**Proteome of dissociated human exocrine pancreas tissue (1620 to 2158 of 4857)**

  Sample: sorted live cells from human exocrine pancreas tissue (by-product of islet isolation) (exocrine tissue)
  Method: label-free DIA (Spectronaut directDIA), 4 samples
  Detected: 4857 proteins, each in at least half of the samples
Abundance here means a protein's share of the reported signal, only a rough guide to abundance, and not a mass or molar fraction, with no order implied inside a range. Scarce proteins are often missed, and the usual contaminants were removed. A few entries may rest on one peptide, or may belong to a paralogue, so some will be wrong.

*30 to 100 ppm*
  AASS Alpha-aminoadipic semialdehyde synthase, mitochondrial
  ABCB8 Mitochondrial potassium channel ATP-binding subunit
  ABCD3 ATP-binding cassette sub-family D member 3
  ABCF3 ATP-binding cassette sub-family F member 3
  ACADL Long-chain specific acyl-CoA dehydrogenase, mitochondrial
  ACSL1 Long-chain-fatty-acid--CoA ligase 1
  ACSL3 Fatty acid CoA ligase Acsl3
  ADAR Double-stranded RNA-specific adenosine deaminase
  ADSS2 Adenylosuccinate synthetase isozyme 2
  AFDN Afadin
  AGA N(4)-(beta-N-acetylglucosaminyl)-L-asparaginase
  AGO1 Protein argonaute-1
  AGPAT3 1-acyl-sn-glycerol-3-phosphate acyltransferase gamma
  AGPS Alkyldihydroxyacetonephosphate synthase, peroxisomal
  AGR3 Anterior gradient protein 3
  AIP AH receptor-interacting protein
  AKR1C3 Aldo-keto reductase family 1 member C3
  AKR7A2 Aflatoxin B1 aldehyde reductase member 2
  AKR7A3 Aldo-keto reductase family 7 member A3
  ALDH1L1 Cytosolic 10-formyltetrahydrofolate dehydrogenase
  ALDH4A1 Delta-1-pyrroline-5-carboxylate dehydrogenase, mitochondrial
  ALG13 UDP-N-acetylglucosamine transferase subunit ALG13
  ALG9 Alpha-1,2-mannosyltransferase ALG9
  AMPD2 AMP deaminase 2
  ANO6 Anoctamin-6
  ANP32E Acidic leucine-rich nuclear phosphoprotein 32 family member E
  AP1M2 AP-1 complex subunit mu-2
  AP3M1 AP-3 complex subunit mu-1
  APOBEC2 C->U-editing enzyme APOBEC-2
  ARFGAP2 ADP-ribosylation factor GTPase-activating protein 2
  ARFGEF2 Brefeldin A-inhibited guanine nucleotide-exchange protein 2
  ARGLU1 Arginine and glutamate-rich protein 1
  ARHGDIB Rho GDP-dissociation inhibitor 2
  ARHGEF7 Rho guanine nucleotide exchange factor 7
  ARMCX1 Armadillo repeat-containing X-linked protein 1
  ARPC1A Actin-related protein 2/3 complex subunit 1A
  ARPC2 Actin-related protein 2/3 complex subunit 2
  ARPP19 cAMP-regulated phosphoprotein 19
  ASH2L Set1/Ash2 histone methyltransferase complex subunit ASH2
  ASL Argininosuccinate lyase
  ASPH Aspartyl/asparaginyl beta-hydroxylase
  ATG3 Ubiquitin-like-conjugating enzyme ATG3
  ATP2B4 Plasma membrane calcium-transporting ATPase 4
  ATP5F1C ATP synthase F(1) complex subunit gamma, mitochondrial
  ATP5MJ ATP synthase F(0) complex subunit j, mitochondrial
  ATP6V0A1 V-type proton ATPase 116 kDa subunit a 1
  ATP6V1C1 V-type proton ATPase subunit C 1
  ATP6V1F V-type proton ATPase subunit F
  ATXN10 Ataxin-10
  B2M Beta-2-microglobulin
  B4GAT1 Beta-1,4-glucuronyltransferase 1
  BCAS2 Pre-mRNA-splicing factor SPF27
  BCKDHA 2-oxoisovalerate dehydrogenase subunit alpha, mitochondrial
  BCKDHB 2-oxoisovalerate dehydrogenase subunit beta, mitochondrial
  BCL2L13 Bcl-2-like protein 13
  BCL2L15 Bcl-2-like protein 15
  BDH1 D-beta-hydroxybutyrate dehydrogenase, mitochondrial
  BDH2 Dehydrogenase/reductase SDR family member 6
  BNIP1 Vesicle transport protein SEC20
  BOLA2 BolA-like protein 2
  BORCS5 BLOC-1-related complex subunit 5
  C11orf68 UPF0696 protein C11orf68
  C11orf98 Uncharacterized protein C11orf98
  CA4 Carbonic anhydrase 4
  CAMK2D Calcium/calmodulin-dependent protein kinase type II subunit delta
  CAPZA2 F-actin-capping protein subunit alpha-2
  CASK Peripheral plasma membrane protein CASK
  CBX3 Chromobox protein homolog 3
  CCDC22 Coiled-coil domain-containing protein 22
  CCDC93 Coiled-coil domain-containing protein 93
  CCS Copper chaperone for superoxide dismutase
  CD47 Leukocyte surface antigen CD47
  CDK6 Cyclin-dependent kinase 6
  CERS2 Ceramide synthase 2
  CFL2 Cofilin-2
  CHCHD1 Small ribosomal subunit protein mS37
  CHLSN Protein cholesin
  CHMP1A Charged multivesicular body protein 1a
  CISD1 CDGSH iron-sulfur domain-containing protein 1
  CLIP2 CAP-Gly domain-containing linker protein 2
  CLPS Colipase
  CNN2 Calponin-2
  COA6 Cytochrome c oxidase assembly factor 6 homolog
  COMMD8 COMM domain-containing protein 8
  COPG2 Coatomer subunit gamma-2
  COPS5 COP9 signalosome complex subunit 5
  COPS6 COP9 signalosome complex subunit 6
  COPS7A COP9 signalosome complex subunit 7a
  COQ3 Ubiquinone biosynthesis O-methyltransferase, mitochondrial
  CORO1A Coronin-1A
  COX7A2L Cytochrome c oxidase subunit 7A2-like, mitochondrial
  CPA3 Mast cell carboxypeptidase A
  CPD Carboxypeptidase D
  CPNE1 Copine-1
  CPVL Probable serine carboxypeptidase CPVL
  CRYL1 Lambda-crystallin homolog
  CSNK2B Casein kinase II subunit beta
  CTBP1 C-terminal-binding protein 1
  CTBP2 C-terminal-binding protein 2
  CTCF Transcriptional repressor CTCF
  CTSA Lysosomal protective protein
  CTSH Pro-cathepsin H
  CTSZ Cathepsin Z
  CUL3 Cullin-3
  CUL4B Cullin-4B
  CUX1 Homeobox protein cut-like 1
  CYRIB CYFIP-related Rac1 interactor B
  CZIB CXXC motif containing zinc binding protein
  DAPK1 Death-associated protein kinase 1
  DAZAP1 DAZ-associated protein 1
  DCPS m7GpppX diphosphatase
  DCTN6 Dynactin subunit 6
  DDAH2 Putative hydrolase DDAH2
  DDX18 ATP-dependent RNA helicase DDX18
  DDX39B Spliceosome RNA helicase DDX39B
  DDX50 ATP-dependent RNA helicase DDX50
  DDX6 Probable ATP-dependent RNA helicase DDX6
  DERA Deoxyribose-phosphate aldolase
  DFFA DNA fragmentation factor subunit alpha
  DHRS3 Short-chain dehydrogenase/reductase 3
  DHX38 Pre-mRNA-splicing factor ATP-dependent RNA helicase PRP16
  DLG1 Disks large homolog 1
  DLG3 Disks large homolog 3
  DMD Dystrophin
  DNAJA2 DnaJ homolog subfamily A member 2
  DNAJC11 DnaJ homolog subfamily C member 11
  DNASE2 Deoxyribonuclease-2-alpha
  DNM1L Dynamin-1-like protein
  DOLPP1 Dolichyldiphosphatase 1
  DPAGT1 UDP-N-acetylglucosamine--dolichyl-phosphate N-acetylglucosaminephosphotransferase
  DPY30 Protein dpy-30 homolog
  DTNA Dystrobrevin alpha
  DUSP3 Dual specificity protein phosphatase 3
  DUT Deoxyuridine 5'-triphosphate nucleotidohydrolase, mitochondrial
  EARS2 Nondiscriminating glutamyl-tRNA synthetase EARS2, mitochondrial
  ECHDC3 Enoyl-CoA hydratase domain-containing protein 3, mitochondrial
  ECPAS Proteasome adapter and scaffold protein ECM29
  EDC4 Enhancer of mRNA-decapping protein 4
  EEA1 Early endosome antigen 1
  EHD1 EH domain-containing protein 1
  EIF2AK2 Interferon-induced, double-stranded RNA-activated protein kinase
  EIF2B3 Translation initiation factor eIF2B subunit gamma
  EIF2B4 Translation initiation factor eIF2B subunit delta
  EIF2B5 Translation initiation factor eIF2B subunit epsilon
  EIF4E Eukaryotic translation initiation factor 4E
  ELOB Elongin-B
  EMC4 ER membrane protein complex subunit 4
  ENAH Protein enabled homolog
  ENSA Alpha-endosulfine
  ENY2 Transcription and mRNA export factor ENY2
  EPB41L1 Band 4.1-like protein 1
  EPB41L2 Band 4.1-like protein 2
  EPS15L1 Epidermal growth factor receptor substrate 15-like 1
  ERAP1 Endoplasmic reticulum aminopeptidase 1
  ERCC6L DNA excision repair protein ERCC-6-like
  ERLIN1 Erlin-1
  ESYT2 Extended synaptotagmin-2
  ETHE1 Persulfide dioxygenase ETHE1, mitochondrial
  EXD2 Exonuclease 3'-5' domain-containing protein 2
  EXOC4 Exocyst complex component 4
  FAF1 FAS-associated factor 1
  FAM184A Protein FAM184A
  FAM3B Protein FAM3B
  FAM98A Protein FAM98A
  FDPS Farnesyl pyrophosphate synthase
  FECH Ferrochelatase, mitochondrial
  FHIT Bis(5'-adenosyl)-triphosphatase
  FKBP8 Peptidyl-prolyl cis-trans isomerase FKBP8
  FMNL2 Formin-like protein 2
  FMO5 Flavin-containing monooxygenase 5
  FOCAD Focadhesin
  FUBP3 Far upstream element-binding protein 3
  FUS RNA-binding protein FUS
  GADD45GIP1 Large ribosomal subunit protein mL64
  GALE UDP-glucose 4-epimerase
  GALNT2 Polypeptide N-acetylgalactosaminyltransferase 2
  GALNT7 N-acetylgalactosaminyltransferase 7
  GALT Galactose-1-phosphate uridylyltransferase
  GBA1 Lysosomal acid glucosylceramidase
  GBF1 Golgi-specific brefeldin A-resistance guanine nucleotide exchange factor 1
  GCA Grancalcin
  GCAT 2-amino-3-ketobutyrate coenzyme A ligase, mitochondrial
  GGACT Gamma-glutamylaminecyclotransferase
  GGCT Gamma-glutamylcyclotransferase
  GIT2 ARF GTPase-activating protein GIT2
  GLS2 Glutaminase liver isoform, mitochondrial
  GM2A Ganglioside GM2 activator
  GMDS GDP-mannose 4,6 dehydratase
  GMFB Glia maturation factor beta
  GMPR2 GMP reductase 2
  GNA11 Guanine nucleotide-binding protein subunit alpha-11
  GNA13 Guanine nucleotide-binding protein subunit alpha-13
  GNG5 Guanine nucleotide-binding protein G(I)/G(S)/G(O) subunit gamma-5
  GOLGA2 Golgin subfamily A member 2
  GOLPH3 Golgi phosphoprotein 3
  GPR162 Probable G-protein coupled receptor 162
  GPT Alanine aminotransferase 1
  GPT2 Alanine aminotransferase 2
  GRB2 Growth factor receptor-bound protein 2
  GSPT1 Eukaryotic peptide chain release factor GTP-binding subunit ERF3A
  GSS Glutathione synthetase
  GSTM4 Glutathione S-transferase Mu 4
  GTF3C3 General transcription factor 3C polypeptide 3
  GTPBP4 GTP-binding protein 4
  HCFC1 Host cell factor 1
  HDDC2 5'-deoxynucleotidase HDDC2
  HDGFL2 Hepatoma-derived growth factor-related protein 2
  HDHD2 Haloacid dehalogenase-like hydrolase domain-containing protein 2
  HDHD3 Haloacid dehalogenase-like hydrolase domain-containing protein 3
  HEATR1 HEAT repeat-containing protein 1
  HMGB3 High mobility group protein B3
  HMOX2 Heme oxygenase 2
  HNMT Histamine N-methyltransferase
  HNRNPA1 Heterogeneous nuclear ribonucleoprotein A1
  HNRNPAB Heterogeneous nuclear ribonucleoprotein A/B
  HNRNPH2 Heterogeneous nuclear ribonucleoprotein H2
  HS1BP3 HCLS1-binding protein 3
  HSD17B2 17-beta-hydroxysteroid dehydrogenase type 2
  HSD17B8 (3R)-3-hydroxyacyl-CoA dehydrogenase
  HSPA13 Heat shock 70 kDa protein 13
  HTRA2 Serine protease HTRA2, mitochondrial
  IAH1 Isoamyl acetate-hydrolyzing esterase 1 homolog
  IDH3B Isocitrate dehydrogenase [NAD] subunit beta, mitochondrial
  IGBP1 Immunoglobulin-binding protein 1
  ILK Scaffold protein ILK
  IMPA1 Inositol monophosphatase 1
  INTS1 Integrator complex subunit 1
  IRF2BPL Probable E3 ubiquitin-protein ligase IRF2BPL
  IST1 IST1 homolog
  ITGB1 Integrin beta-1
  IWS1 Protein IWS1 homolog
  KCP Kielin/chordin-like protein
  KDM3B Lysine-specific demethylase 3B
  KDSR 3-ketodihydrosphingosine reductase
  KGD4 Alpha-ketoglutarate dehydrogenase component 4
  KIF5B Kinesin-1 heavy chain
  KLC1 Kinesin light chain 1
  KTN1 Kinectin
  KYAT3 Kynurenine--oxoglutarate transaminase 3
  LAD1 Ladinin-1
  LAGE3 EKC/KEOPS complex subunit LAGE3
  LAMB1 Laminin subunit beta-1
  LAMP1 Lysosome-associated membrane glycoprotein 1
  LAMTOR2 Ragulator complex protein LAMTOR2
  LAMTOR5 Ragulator complex protein LAMTOR5
  LANCL2 LanC-like protein 2
  LCLAT1 Lysocardiolipin acyltransferase 1
  LHPP Phospholysine phosphohistidine inorganic pyrophosphate phosphatase
  LIPA Lysosomal acid lipase/cholesteryl ester hydrolase
  LPP Lipoma-preferred partner
  LRRFIP1 Leucine-rich repeat flightless-interacting protein 1
  LSM4 U6 snRNA-associated Sm-like protein LSm4
  LSM8 U6 snRNA-associated Sm-like protein LSm8
  LSR Lipolysis-stimulated lipoprotein receptor
  LYPLA2 Acyl-protein thioesterase 2
  MAP2 Microtubule-associated protein 2
  MAP2K2 Dual specificity mitogen-activated protein kinase kinase 2
  MAP7 Ensconsin
  MAPK3 Mitogen-activated protein kinase 3
  MAVS Mitochondrial antiviral-signaling protein
  MBNL1 Muscleblind-like protein 1
  MCAT Malonyl-CoA-acyl carrier protein transacylase, mitochondrial
  MGAT1 Alpha-1,3-mannosyl-glycoprotein 2-beta-N-acetylglucosaminyltransferase
  MIX23 Protein MIX23
  MOB2 MOB kinase activator 2
  MOB4 MOB-like protein phocein
  MPC1 Mitochondrial pyruvate carrier 1
  MPI Mannose-6-phosphate isomerase
  MPO Myeloperoxidase
  MPST 3-mercaptopyruvate sulfurtransferase
  MRE11 Double-strand break repair protein MRE11
  MRPL24 Large ribosomal subunit protein uL24m
  MRPL38 Large ribosomal subunit protein mL38
  MRPL43 Large ribosomal subunit protein mL43
  MRPL45 Large ribosomal subunit protein mL45
  MRPL49 Large ribosomal subunit protein mL49
  MRPL50 Large ribosomal subunit protein mL50
  MRPL54 Large ribosomal subunit protein mL54
  MRPL58 Large ribosomal subunit protein mL62
  MRPS18A Large ribosomal subunit protein mL66
  MRPS23 Small ribosomal subunit protein mS23
  MRPS27 Small ribosomal subunit protein mS27
  MRPS34 Small ribosomal subunit protein mS34
  MRTO4 mRNA turnover protein 4 homolog
  MT-ATP8 ATP synthase F(0) complex subunit 8
  MTA2 Metastasis-associated protein MTA2
  MTCH1 Mitochondrial carrier homolog 1
  MVK Mevalonate kinase
  MXRA7 Matrix-remodeling-associated protein 7
  MYG1 MYG1 exonuclease
  MYH11 Myosin-11
  NAA50 N-alpha-acetyltransferase 50
  NAAA N-acylethanolamine-hydrolyzing acid amidase
  NAGA Alpha-N-acetylgalactosaminidase
  NAPG Gamma-soluble NSF attachment protein
  NAPRT Nicotinate phosphoribosyltransferase
  NAXD ATP-dependent (S)-NAD(P)H-hydrate dehydratase
  NCAPH Condensin complex subunit 2
  NCBP1 Nuclear cap-binding protein subunit 1
  NCBP2 Nuclear cap-binding protein subunit 2
  NCBP3 Nuclear cap-binding protein subunit 3
  NCOA5 Nuclear receptor coactivator 5
  NDUFA6 NADH dehydrogenase [ubiquinone] 1 alpha subcomplex subunit 6
  NDUFAB1 Acyl carrier protein, mitochondrial
  NDUFAF3 NADH dehydrogenase [ubiquinone] 1 alpha subcomplex assembly factor 3
  NDUFC1 NADH dehydrogenase [ubiquinone] 1 subunit C1, mitochondrial
  NDUFS4 NADH dehydrogenase [ubiquinone] iron-sulfur protein 4, mitochondrial
  NDUFS6 NADH dehydrogenase [ubiquinone] iron-sulfur protein 6, mitochondrial
  NFYC Nuclear transcription factor Y subunit gamma
  NHERF2 Na(+)/H(+) exchange regulatory cofactor NHE-RF2
  NIF3L1 NIF3-like protein 1
  NLN Neurolysin, mitochondrial
  NME2 Nucleoside diphosphate kinase B
  NMES1 Normal mucosa of esophagus-specific gene 1 protein
  NMRAL1 NmrA-like family domain-containing protein 1
  NMT1 Glycylpeptide N-tetradecanoyltransferase 1
  NOLC1 Nucleolar and coiled-body phosphoprotein 1
  NPLOC4 Nuclear protein localization protein 4 homolog
  NPTN Neuroplastin
  NQO2 Ribosyldihydronicotinamide dehydrogenase [quinone]
  NRF1 Nuclear respiratory factor 1
  NSUN2 RNA cytosine C(5)-methyltransferase NSUN2
  NUBPL Iron-sulfur cluster transfer protein NUBPL
  NUCB1 Nucleobindin-1
  NUDC Nuclear migration protein nudC
  NUDCD2 NudC domain-containing protein 2
  NUDT5 ADP-sugar pyrophosphatase
  NUP155 Nuclear pore complex protein Nup155
  NUP54 Nucleoporin p54
  NUP88 Nuclear pore complex protein Nup88
  NUP98 Nuclear pore complex protein Nup98-Nup96
  OARD1 ADP-ribose glycohydrolase OARD1
  OAT Ornithine aminotransferase, mitochondrial
  OSGEP tRNA N6-adenosine threonylcarbamoyltransferase
  OXCT1 Succinyl-CoA:3-ketoacid coenzyme A transferase 1, mitochondrial
  P2RX4 P2X purinoceptor 4
  PACSIN3 Protein kinase C and casein kinase substrate in neurons protein 3
  PAIP1 Polyadenylate-binding protein-interacting protein 1
  PAK2 Serine/threonine-protein kinase PAK 2
  PALS1 Protein PALS1
  PARL Presenilin-associated rhomboid-like protein, mitochondrial
  PC Pyruvate carboxylase, mitochondrial
  PCBD2 Pterin-4-alpha-carbinolamine dehydratase 2
  PCMTD1 Protein-L-isoaspartate O-methyltransferase domain-containing protein 1
  PCNA Proliferating cell nuclear antigen
  PCNP PEST proteolytic signal-containing nuclear protein
  PDCD10 Programmed cell death protein 10
  PDCD5 Programmed cell death protein 5
  PDK3 [Pyruvate dehydrogenase (acetyl-transferring)] kinase isozyme 3, mitochondrial
  PDS5B Sister chromatid cohesion protein PDS5 homolog B
  PDXK Pyridoxal kinase
  PDZD11 PDZ domain-containing protein 11
  PEPD Xaa-Pro dipeptidase
  PEX12 Peroxisome assembly protein 12
  PFAS Phosphoribosylformylglycinamidine synthase
  PFDN4 Prefoldin subunit 4
  PFDN6 Prefoldin subunit 6
  PFKL ATP-dependent 6-phosphofructokinase, liver type
  PGAM5 Serine/threonine-protein phosphatase PGAM5, mitochondrial
  PGK2 Phosphoglycerate kinase 2
  PIK3AP1 Phosphoinositide 3-kinase adapter protein 1
  PITPNA Phosphatidylinositol transfer protein alpha isoform
  PKP3 Plakophilin-3
  PLOD3 Multifunctional procollagen lysine hydroxylase and glycosyltransferase LH3
  PLXNA2 Plexin-A2
  PML Protein PML
  PMPCB Mitochondrial-processing peptidase subunit beta
  PMVK Phosphomevalonate kinase
  PNKP Bifunctional polynucleotide phosphatase/kinase
  PNN Pinin
  POLR2H DNA-directed RNA polymerases I, II, and III subunit RPABC3
  PON2 Serum paraoxonase/arylesterase 2
  PPL Periplakin
  PPP1CB Serine/threonine-protein phosphatase PP1-beta catalytic subunit
  PPP1CC Serine/threonine-protein phosphatase PP1-gamma catalytic subunit
  PPP2CB Serine/threonine-protein phosphatase 2A catalytic subunit beta isoform
  PPP2R2A Serine/threonine-protein phosphatase 2A 55 kDa regulatory subunit B alpha isoform
  PPP3R1 Calcineurin subunit B type 1
  PRAF2 PRA1 family protein 2
  PRP4K Serine/threonine-protein kinase PRP4 homolog
  PRPF19 Pre-mRNA-processing factor 19
  PSIP1 PC4 and SFRS1-interacting protein
  PSMC4 26S proteasome regulatory subunit 6B
  PSMC6 26S proteasome regulatory subunit 10B
  PSMD12 26S proteasome non-ATPase regulatory subunit 12
  PSME3 Proteasome activator complex subunit 3
  PSPC1 Paraspeckle component 1
  PTCD3 Small ribosomal subunit protein mS39
  PTGFRN Prostaglandin F2 receptor negative regulator
  PTRHD1 Putative peptidyl-tRNA hydrolase PTRHD1
  PUM3 Pumilio homolog 3
  PYCARD Apoptosis-associated speck-like protein containing a CARD
  PYCR2 Pyrroline-5-carboxylate reductase 2
  PYGL Glycogen phosphorylase, liver form
  RAB8B Ras-related protein Rab-8B
  RAB9A Ras-related protein Rab-9A
  RABL6 Rab-like protein 6
  RAP2B Ras-related protein Rap-2b
  RBBP7 Histone-binding protein RBBP7
  RBKS Ribokinase
  RBM12 RNA-binding protein 12
  RBM25 RNA-binding protein 25
  RBM4 RNA-binding protein 4
  RBMXL1 RNA binding motif protein, X-linked-like-1
  RBX1 E3 ubiquitin-protein ligase RBX1
  RCC2 Protein RCC2
  RDH13 Retinol dehydrogenase 13
  RELA Transcription factor p65
  REXO2 Oligoribonuclease, mitochondrial
  RHEB GTP-binding protein Rheb
  RIDA 2-iminobutanoate/2-iminopropanoate deaminase
  RMDN3 Regulator of microtubule dynamics protein 3
  RNMT mRNA cap guanine-N(7) methyltransferase
  RO60 RNA-binding protein RO60
  ROMO1 Reactive oxygen species modulator 1
  RP2 Protein XRP2
  RPA1 Replication protein A 70 kDa DNA-binding subunit
  RPA3 Replication protein A 14 kDa subunit
  RPF2 Ribosome production factor 2 homolog
  RPL32 Large ribosomal subunit protein eL32
  RRP1 Ribosomal RNA processing protein 1 homolog A
  RRP12 RRP12-like protein
  RSL24D1 Probable ribosome biogenesis protein RLP24
  RUFY1 RUN and FYVE domain-containing protein 1
  SAE1 SUMO-activating enzyme subunit 1
  SAR1B Small COPII coat GTPase SAR1B
  SARG Specifically androgen-regulated gene protein
  SARS2 Serine--tRNA ligase, mitochondrial
  SCO1 Protein SCO1 homolog, mitochondrial
  SCRIB Protein scribble homolog
  SCRN2 Secernin-2
  SDSL Serine dehydratase-like
  SEC23A Protein transport protein Sec23A
  SEC23IP SEC23-interacting protein
  SEC24A Protein transport protein Sec24A
  SEPHS1 Selenide, water dikinase 1
  SEPTIN8 Septin-8
  SERPING1 Plasma protease C1 inhibitor
  SET Protein SET
  SF3A1 Splicing factor 3A subunit 1
  SF3A3 Splicing factor 3A subunit 3
  SFXN2 Sideroflexin-2
  SGSM3 Small G protein signaling modulator 3
  SGTA Small glutamine-rich tetratricopeptide repeat-containing protein alpha
  SH3BGRL2 SH3 domain-binding glutamic acid-rich-like protein 2
  SH3GL1 Endophilin-A2
  SHPK Sedoheptulokinase
  SIAE Sialate O-acetylesterase
  SKIC2 Superkiller complex protein 2
  SKIC3 Superkiller complex protein 3
  SLC30A7 Zinc transporter 7
  SLC38A1 Sodium-coupled neutral amino acid symporter 1
  SLC3A2 Amino acid transporter heavy chain SLC3A2
  SLC43A1 Large neutral amino acids transporter small subunit 3
  SMAP Small acidic protein
  SMARCC2 SWI/SNF complex subunit SMARCC2
  SNAPIN SNARE-associated protein Snapin
  SNRPC U1 small nuclear ribonucleoprotein C
  SNX1 Sorting nexin-1
  SNX12 Sorting nexin-12
  SNX2 Sorting nexin-2
  SPAG9 C-Jun-amino-terminal kinase-interacting protein 4
  SRRM2 Serine/arginine repetitive matrix protein 2
  SRSF10 Serine/arginine-rich splicing factor 10
  STAM2 Signal transducing adapter molecule 2
  STAT3 Signal transducer and activator of transcription 3
  STIM1 Stromal interaction molecule 1
  STK39 STE20/SPS1-related proline-alanine-rich protein kinase
  STRIP1 Striatin-interacting protein 1
  STXBP2 Syntaxin-binding protein 2
  STXBP5 Syntaxin-binding protein 5
  SUGT1 Protein SGT1 homolog
  TATDN1 Deoxyribonuclease TATDN1
  TATDN3 Deoxyribonuclease TATDN3
  TAX1BP3 Tax1-binding protein 3
  TBC1D17 TBC1 domain family member 17
  TC2N Tandem C2 domains nuclear protein
  TCEAL9 Transcription elongation factor A protein-like 9
  TEX10 Testis-expressed protein 10
  TEX261 Protein TEX261
  THEM6 Protein THEM6
  TIMM29 Mitochondrial import inner membrane translocase subunit Tim29
  TIMM44 Mitochondrial import inner membrane translocase subunit TIM44
  TIPRL TIP41-like protein
  TJP2 Tight junction protein 2
  TKFC Triokinase/FMN cyclase
  TMA16 Translation machinery-associated protein 16
  TMED2 Transmembrane emp24 domain-containing protein 2
  TMED3 Transmembrane emp24 domain-containing protein 3
  TMEM165 Putative divalent cation/proton antiporter TMEM165
  TMEM50A Transmembrane protein 50A
  TMEM65 Transmembrane protein 65
  TMEM87A Transmembrane protein 87A
  TMX2 Thioredoxin-related transmembrane protein 2
  TOMM70 Mitochondrial import receptor subunit TOM70
  TOP1 DNA topoisomerase 1
  TPD52L1 Tumor protein D53
  TPP2 Tripeptidyl-peptidase 2
  TPST2 Protein-tyrosine sulfotransferase 2
  TRAM1 Translocating chain-associated membrane protein 1
  TRAPPC3 Trafficking protein particle complex subunit 3
  TRIP11 Thyroid receptor-interacting protein 11
  TRMT112 Multifunctional methyltransferase subunit TRM112-like protein
  TSPAN8 Tetraspanin-8
  TSR1 Pre-rRNA-processing protein TSR1 homolog
  TSTD1 Thiosulfate:glutathione sulfurtransferase
  TUSC3 Dolichyl-diphosphooligosaccharide--protein glycosyltransferase subunit TUSC3
  TXN2 Thioredoxin, mitochondrial
  TXNDC17 Thioredoxin domain-containing protein 17
  TXNL4A Thioredoxin-like protein 4A
  TXNRD1 Thioredoxin reductase 1, cytoplasmic
  UBA2 SUMO-activating enzyme subunit 2
  UBA6 Ubiquitin-like modifier-activating enzyme 6
  UBE2A Ubiquitin-conjugating enzyme E2 A
  UBE2R2 Ubiquitin-conjugating enzyme E2 R2
  UBR4 E3 ubiquitin-protein ligase UBR4
  UBXN7 UBX domain-containing protein 7
  UFD1 Ubiquitin recognition factor in ER-associated degradation protein 1
  URM1 Ubiquitin-related modifier 1
  USP4 Ubiquitin carboxyl-terminal hydrolase 4
  UTRN Utrophin
  UXS1 UDP-glucuronic acid decarboxylase 1
  VAMP5 Vesicle-associated membrane protein 5
  VASP Vasodilator-stimulated phosphoprotein
  VPS16 Vacuolar protein sorting-associated protein 16 homolog
  VPS4A Vacuolar protein sorting-associated protein 4A
  VRK2 Serine/threonine-protein kinase VRK2
  WDR37 WD repeat-containing protein 37
  WDR74 WD repeat-containing protein 74
  WFS1 Wolframin
  XPO7 Exportin-7
  XRN2 5'-3' exoribonuclease 2
  YIPF4 Protein YIPF4
  YIPF6 Protein YIPF6
  YKT6 Synaptobrevin homolog YKT6
  ZC3H15 Zinc finger CCCH domain-containing protein 15
  ZC3HAV1 Zinc finger CCCH-type antiviral protein 1
  ZNF326 DBIRD complex subunit ZNF326
  ZYX Zyxin